Title: Kyat3 (Kynurenine--oxoglutarate transaminase 3), Rattus norvegicus

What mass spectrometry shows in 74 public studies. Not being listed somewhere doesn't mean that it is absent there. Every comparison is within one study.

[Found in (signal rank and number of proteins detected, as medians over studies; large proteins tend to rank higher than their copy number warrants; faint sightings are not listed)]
- liver [#190 of 3000 (14 studies, middle half 150 to 330)]
- primary hepatocytes [#320 of 2200 (1 study)]
- left ventricle [#770 of 5400 (1 study)]
- Sertoli cells [#770 of 4400 (1 study)]
- heart [#530 of 2100 (14 studies, middle half 490 to 680)]
- right ventricle [#680 of 3200 (2 studies, 590 to 770)]
- kidney tubules [#940 of 5900 (1 study)]
- heart left ventricle [#760 of 3300 (4 studies, 610 to 790)]
- cerebellar white matter [#1100 of 4900 (1 study)]
- liver microtissues [#480 of 880 (1 study)]
- heart ventricle [#770 of 2100 (1 study)]
- kidney [#1100 of 4000 (6 studies, 630 to 2200)]
- cerebellum molecular layer [#1300 of 5100 (1 study)]
- right atrium [#1400 of 5700 (1 study)]
- left atrium [#1400 of 5600 (1 study)]
- frontal cortex [#1700 of 5800 (2 studies, 1500 to 1900)]
- glomerulus [#1800 of 6200 (1 study)]
- hippocampus [#1500 of 4600 (8 studies, middle half 1400 to 1700)]
- oligodendrocyte precursor cells [#1400 of 3400 (1 study)]
- medial prefrontal cortex [#1600 of 4500 (1 study)]
- cardiomyocytes [#1700 of 5500 (1 study)]
- muscle [#910 of 1400 (1 study)]
- testis [#1400 of 3000 (4 studies, 800 to 2600)]
- skeletal muscle [#1000 of 1700 (1 study)]
- spinal cord [#1900 of 5500 (4 studies, 1600 to 2100)]
- nucleus accumbens [#2000 of 5900 (2 studies, 860 to 3100)]
- prostate [#1600 of 3900 (1 study)]
- spermatocytes [#1800 of 4300 (1 study)]
- lung [#2200 of 6400 (2 studies, 1900 to 2500)]
- neocortex [#1600 of 3300 (1 study)]
- brain [#1700 of 3100 (6 studies, 1200 to 2000)]
- bone marrow mesenchymal stromal cells [#2700 of 7300 (1 study)]
- medial amygdala [#2200 of 4500 (1 study)]
- atrial cardiomyocytes [#2200 of 4400 (1 study)]
- trigeminal ganglion [#2300 of 4800 (1 study)]
- NR8383 cells [#2600 of 6000 (1 study)]
- cortical neurons [#2400 of 4700 (1 study)]
- lateral septum [#2200 of 3800 (1 study)]
- cerebral cortex [#2300 of 3900 (1 study)]
- submandibular gland [#2600 of 4700 (1 study)]
- thymus [#2600 of 3800 (1 study)]
- neurointermediate lobe of pituitary [#4600 of 7400 (2 studies, 4600 to 4700)]
- heart primordium [#4600 of 7200 (1 study)]

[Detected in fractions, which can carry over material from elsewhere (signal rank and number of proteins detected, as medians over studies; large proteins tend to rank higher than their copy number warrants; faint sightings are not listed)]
- liver, microsomes [#670 of 5400 (1 study)]
- frontal cortex, synaptosomes [#1100 of 6700 (1 study)]

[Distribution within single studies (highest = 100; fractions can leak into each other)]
- right ventricle 100, left ventricle 98, left atrium 40, right atrium 32
- liver 100, heart 17, kidney 8, testis 6, down to spleen 1
- kidney 100, testis 76, skeletal muscle 55, lung 26
- liver 100, testis 15, kidney 14, brain 14

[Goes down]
- myocardial infarction vs sham operation, 15 days after operation — heart tissue of rats — 1.6x (n=3)
- 15 days vs day of myocardial infarction, untreated — heart tissue of rats — 1.6x (n=3)

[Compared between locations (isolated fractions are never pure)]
- brain vs liver — Rattus norvegicus — 7.3x lower (n=3)
- kidney vs lung — Rattus norvegicus — 5.8x higher (n=8, technical repeats)
- kidney vs liver — Rattus norvegicus — 6.7x lower (n=3)
- tubules vs glomeruli, after ex vivo perifusion — Rattus norvegicus — 3.2x higher (n=3)
- left atrium vs left ventricle — heart tissue of rats — 2.4x lower (n=3)
- liver vs brain — Rattus norvegicus — 20x higher (n=8, technical repeats)
- lung vs kidney — Rattus norvegicus — 4.1x lower (n=4)
- skeletal muscle vs liver, both fresh frozen — Rattus norvegicus — 11x lower (n=4)
- right atrium vs right ventricle — heart tissue of rats — 2.7x lower (n=3)
- skeletal muscle vs heart — Rattus norvegicus — 3.4x lower (n=8, technical repeats)
- leg muscle vs kidney — Rattus norvegicus — 1.7x lower (n=4)
- testis vs liver, both fresh frozen — Rattus norvegicus — 6.7x lower (n=4)
- testis vs liver — Rattus norvegicus — 6.3x lower (n=3)